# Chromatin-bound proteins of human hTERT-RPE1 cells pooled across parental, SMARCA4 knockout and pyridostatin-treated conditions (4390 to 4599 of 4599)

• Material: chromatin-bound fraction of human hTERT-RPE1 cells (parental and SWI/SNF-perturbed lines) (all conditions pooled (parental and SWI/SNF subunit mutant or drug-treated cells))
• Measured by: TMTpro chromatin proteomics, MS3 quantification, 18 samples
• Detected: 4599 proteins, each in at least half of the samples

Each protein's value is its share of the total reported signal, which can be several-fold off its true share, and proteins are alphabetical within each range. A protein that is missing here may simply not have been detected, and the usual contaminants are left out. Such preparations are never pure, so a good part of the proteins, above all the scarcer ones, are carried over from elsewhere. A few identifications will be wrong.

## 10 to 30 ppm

| Gene name | Description |
| --- | --- |
| MAB21L2 | Protein mab-21-like 2 |
| MAP2K3 | Dual specificity mitogen-activated protein kinase kinase 3 |
| PLPP3 | Phospholipid phosphatase 3 |
| RASSF1 | Ras association domain-containing protein 1 |

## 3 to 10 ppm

| Gene | Description |
| --- | --- |
| ABCB5 | ATP-binding cassette sub-family B member 5 |
| ADGRG1 | Adhesion G-protein coupled receptor G1 |
| AGFG1 | Arf-GAP domain and FG repeat-containing protein 1 |
| AGO1 | Protein argonaute-1 |
| AIDA | Axin interactor, dorsalization-associated protein |
| AKAP11 | A-kinase anchor protein 11 |
| ALG3 | Dol-P-Man:Man(5)GlcNAc(2)-PP-Dol alpha-1,3-mannosyltransferase |
| AMFR | E3 ubiquitin-protein ligase AMFR |
| AMOTL1 | Angiomotin-like protein 1 |
| ANKRD50 | Ankyrin repeat domain-containing protein 50 |
| ANP32E | Acidic leucine-rich nuclear phosphoprotein 32 family member E |
| ANTXR1 | Anthrax toxin receptor 1 |
| APOO | MICOS complex subunit MIC26 |
| ARHGAP29 | Rho GTPase-activating protein 29 |
| ARL6IP4 | ADP-ribosylation factor-like protein 6-interacting protein 4 |
| ARL6IP5 | PRA1 family protein 3 |
| ARPC3 | Actin-related protein 2/3 complex subunit 3 |
| ATP10D | Phospholipid-transporting ATPase VD |
| ATP9B | Probable phospholipid-transporting ATPase IIB |
| B4GALT7 | Beta-1,4-galactosyltransferase 7 |
| BCAR3 | Breast cancer anti-estrogen resistance protein 3 |
| BCORL1 | BCL-6 corepressor-like protein 1 |
| BCR | Breakpoint cluster region protein |
| BMP2K | BMP-2-inducible protein kinase |
| BNC1 | Zinc finger protein basonuclin-1 |
| BNIP3 | BCL2/adenovirus E1B 19 kDa protein-interacting protein 3 |
| BOK | Bcl-2-related ovarian killer protein |
| BUD23 | 18S rRNA (guanine-N(7))-methyltransferase |
| C18orf21 | UPF0711 protein C18orf21 |
| C8orf33 | UPF0488 protein C8orf33 |
| CCDC174 | Coiled-coil domain-containing protein 174 |
| CCNYL1 | Cyclin-Y-like protein 1 |
| CD320 | CD320 antigen |
| CDKN2A | Cyclin-dependent kinase inhibitor 2A |
| CEP164 | Centrosomal protein of 164 kDa |
| CFDP1 | Craniofacial development protein 1 |
| CHCHD6 | MICOS complex subunit MIC25 |
| CIAO2B | Cytosolic iron-sulfur assembly component 2B |
| CLSTN1 | Calsyntenin-1 |
| CNOT4 | CCR4-NOT transcription complex subunit 4 |
| COA1 | Cytochrome c oxidase assembly factor 1 homolog |
| COX20 | Cytochrome c oxidase assembly protein COX20, mitochondrial |
| CRIM1 | Cysteine-rich motor neuron 1 protein |
| CTSK | Cathepsin K |
| CYP2U1 | Cytochrome P450 2U1 |
| DCUN1D3 | DCN1-like protein 3 |
| DCXR | L-xylulose reductase |
| DKK3 | Dickkopf-related protein 3 |
| DNAAF5 | Dynein axonemal assembly factor 5 |
| EFHD2 | EF-hand domain-containing protein D2 |
| EHBP1L1 | EH domain-binding protein 1-like protein 1 |
| EIF4G3 | Eukaryotic translation initiation factor 4 gamma 3 |
| ELF1 | ETS-related transcription factor Elf-1 |
| ELL2 | RNA polymerase II elongation factor ELL2 |
| ELMO2 | Engulfment and cell motility protein 2 |
| ENO3 | Beta-enolase |
| ERGIC1 | Endoplasmic reticulum-Golgi intermediate compartment protein 1 |
| ESD | S-formylglutathione hydrolase |
| FAM234A | Protein FAM234A |
| FDPS | Farnesyl pyrophosphate synthase |
| FOXK1 | Forkhead box protein K1 |
| FZD6 | Frizzled-6 |
| G2E3 | G2/M phase-specific E3 ubiquitin-protein ligase |
| GALK1 | Galactokinase |
| GCC2 | GRIP and coiled-coil domain-containing protein 2 |
| GCNT1 | Beta-1,3-galactosyl-O-glycosyl-glycoprotein beta-1,6-N-acetylglucosaminyltransferase |
| GGA2 | ADP-ribosylation factor-binding protein GGA2 |
| GLTP | Glycolipid transfer protein |
| GLUL | Glutamine synthetase |
| GPR143 | G-protein coupled receptor 143 |
| GPX4 | Phospholipid hydroperoxide glutathione peroxidase GPX4 |
| GRAMD1A | Protein Aster-A |
| GXYLT1 | Glucoside xylosyltransferase 1 |
| HAUS6 | HAUS augmin-like complex subunit 6 |
| HECTD1 | E3 ubiquitin-protein ligase HECTD1 |
| HGFAC | Hepatocyte growth factor activator serine protease |
| IFNGR1 | Interferon gamma receptor 1 |
| INO80D | INO80 complex subunit D |
| IRF3 | Interferon regulatory factor 3 |
| KLC4 | Kinesin light chain 4 |
| KLF16 | Krueppel-like factor 16 |
| L1RE1 | LINE-1 retrotransposable element ORF1 protein |
| LAP3 | Cytosol aminopeptidase |
| LRCH4 | Leucine-rich repeat and calponin homology domain-containing protein 4 |
| LRSAM1 | E3 ubiquitin-protein ligase LRSAM1 |
| LSM5 | U6 snRNA-associated Sm-like protein LSm5 |
| MARK2 | Serine/threonine-protein kinase MARK2 |
| MBP | Myelin basic protein |
| MCCC2 | Methylcrotonoyl-CoA carboxylase beta chain, mitochondrial |
| ME3 | NADP-dependent malic enzyme, mitochondrial |
| MED31 | Mediator of RNA polymerase II transcription subunit 31 |
| MIEF1 | Mitochondrial ribosome and complex I assembly factor AltMIEF1 |
| MITF | Microphthalmia-associated transcription factor |
| MLLT3 | Protein AF-9 |
| MRPL23 | Large ribosomal subunit protein uL23m |
| MSL1 | Male-specific lethal 1 homolog |
| MTMR9 | Myotubularin-related protein 9 |
| MXRA7 | Matrix-remodeling-associated protein 7 |
| MYBL1 | Myb-related protein A |
| NABP1 | SOSS complex subunit B2 |
| NDE1 | Nuclear distribution protein nudE homolog 1 |
| NDFIP2 | NEDD4 family-interacting protein 2 |
| NDUFA8 | NADH dehydrogenase [ubiquinone] 1 alpha subcomplex subunit 8 |
| NFIA | Nuclear factor 1 A-type |
| NIPSNAP3A | Protein NipSnap homolog 3A |
| NKAP | NF-kappa-B-activating protein |
| NPC1 | NPC intracellular cholesterol transporter 1 |
| NRSN2 | Neurensin-2 |
| OPHN1 | Oligophrenin-1 |
| PARVB | Beta-parvin |
| PATZ1 | POZ-, AT hook-, and zinc finger-containing protein 1 |
| PAXX | Protein PAXX |
| PCDHGB5 | Protocadherin gamma-B5 |
| PDP1 | [Pyruvate dehydrogenase [acetyl-transferring]]-phosphatase 1, mitochondrial |
| PEG10 | Retrotransposon-derived protein PEG10 |
| PHC3 | Polyhomeotic-like protein 3 |
| PIAS1 | E3 SUMO-protein ligase PIAS1 |
| PLPP6 | Polyisoprenoid diphosphate/phosphate phosphohydrolase PLPP6 |
| PPME1 | Protein phosphatase methylesterase 1 |
| PPP1R7 | Protein phosphatase 1 regulatory subunit 7 |
| PRDM11 | PR domain-containing protein 11 |
| PRIM1 | DNA primase small subunit |
| PRMT3 | Protein arginine N-methyltransferase 3 |
| PRNP | Major prion protein |
| PRPSAP2 | Phosphoribosyl pyrophosphate synthase-associated protein 2 |
| PRR12 | Proline-rich protein 12 |
| PRXL2A | Peroxiredoxin-like 2A |
| PSMB7 | Proteasome subunit beta type-7 |
| PTX3 | Pentraxin-related protein PTX3 |
| PXMP2 | Peroxisomal membrane protein 2 |
| RAB38 | Ras-related protein Rab-38 |
| RANBP9 | Ran-binding protein 9 |
| RASAL2 | Ras GTPase-activating protein nGAP |
| REEP5 | Receptor expression-enhancing protein 5 |
| RFX5 | DNA-binding protein RFX5 |
| RHOA | Transforming protein RhoA |
| RNASEH2A | Ribonuclease H2 subunit A |
| RND3 | Rho-related GTP-binding protein RhoE |
| RNFT2 | E3 ubiquitin-protein ligase RNFT2 |
| ROBO1 | Roundabout homolog 1 |
| RPS26 | Small ribosomal subunit protein eS26 |
| RRM2 | Ribonucleoside-diphosphate reductase subunit M2 |
| RTL8C | Retrotransposon Gag-like protein 8C |
| SBF2 | Myotubularin-related protein 13 |
| SENP2 | Sentrin-specific protease 2 |
| SLC20A2 | Sodium-dependent phosphate transporter 2 |
| SLC30A6 | Zinc transporter 6 |
| SLC37A4 | Glucose-6-phosphate exchanger SLC37A4 |
| SNAP29 | Synaptosomal-associated protein 29 |
| SP1 | Transcription factor Sp1 |
| SPATA20 | Spermatogenesis-associated protein 20 |
| SPIN2A | Spindlin-2A |
| SPINT2 | Kunitz-type protease inhibitor 2 |
| SPPL2B | Signal peptide peptidase-like 2B |
| SPPL3 | Signal peptide peptidase-like 3 |
| STK24 | Serine/threonine-protein kinase 24 |
| STOML1 | Stomatin-like protein 1 |
| SUPT3H | Transcription initiation protein SPT3 homolog |
| SYNGR1 | Synaptogyrin-1 |
| SYNGR2 | Synaptogyrin-2 |
| TBC1D17 | TBC1 domain family member 17 |
| TBCA | Tubulin-specific chaperone A |
| TBCC | Tubulin-specific chaperone C |
| THEM6 | Protein THEM6 |
| TIPIN | TIMELESS-interacting protein |
| TMEM245 | Transmembrane protein 245 |
| TMUB1 | Transmembrane and ubiquitin-like domain-containing protein 1 |
| TPGS1 | Tubulin polyglutamylase complex subunit 1 |
| TRIM44 | Tripartite motif-containing protein 44 |
| TSN | Translin |
| UQCC3 | Ubiquinol-cytochrome-c reductase complex assembly factor 3 |
| USP22 | Ubiquitin carboxyl-terminal hydrolase 22 |
| VMA22 | Vacuolar ATPase assembly protein VMA22 |
| VPS4B | Vacuolar protein sorting-associated protein 4B |
| WDR25 | WD repeat-containing protein 25 |
| WDR48 | WD repeat-containing protein 48 |
| WNT5B | Protein Wnt-5b |
| ZFYVE1 | Zinc finger FYVE domain-containing protein 1 |
| ZNF24 | Zinc finger protein 24 |
| ZNF318 | Zinc finger protein 318 |
| ZNF48 | Zinc finger protein 48 |
| ZNF646 | Zinc finger protein 646 |

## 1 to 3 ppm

| Symbol | Protein name |
| --- | --- |
| ASAP1 | Arf-GAP with SH3 domain, ANK repeat and PH domain-containing protein 1 |
| BCAM | Basal cell adhesion molecule |
| BTRC | F-box/WD repeat-containing protein 1A |
| CDC45 | Cell division control protein 45 homolog |
| CSRP2 | Cysteine and glycine-rich protein 2 |
| ELP2 | Elongator complex protein 2 |
| FOXO3 | Forkhead box protein O3 |
| GIGYF1 | GRB10-interacting GYF protein 1 |
| HEXB | Beta-hexosaminidase subunit beta |
| HJURP | Holliday junction recognition protein |
| INO80B | INO80 complex subunit B |
| LRCH1 | Leucine-rich repeat and calponin homology domain-containing protein 1 |
| NR1H2 | Oxysterols receptor LXR-beta |
| P3H4 | Endoplasmic reticulum protein SC65 |
| PARL | Presenilin-associated rhomboid-like protein, mitochondrial |
| PCLAF | PCNA-associated factor |
| PRRC2B | Protein PRRC2B |
| PSMB1 | Proteasome subunit beta type-1 |
| SCARF2 | Scavenger receptor class F member 2 |
| SGSM3 | Small G protein signaling modulator 3 |
| SLC67A1 | Solute carrier family 67 member A1 |
| TGFB1I1 | Transforming growth factor beta-1-induced transcript 1 protein |
| VAMP5 | Vesicle-associated membrane protein 5 |
| VPS28 | Vacuolar protein sorting-associated protein 28 homolog |